# Neurospora crassa NCU08024 (Mannan polymerase II complex ANP1 subunit) [Q7SAL7]

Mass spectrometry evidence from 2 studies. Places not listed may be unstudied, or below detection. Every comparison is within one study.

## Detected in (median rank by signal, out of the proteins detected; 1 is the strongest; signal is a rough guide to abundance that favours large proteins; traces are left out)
mycelium | no. 1600 of 3600 (1 study)
conidia | no. 1800 of 3600 (1 study)
cultured cells | no. 2100 of 3600 (1 study)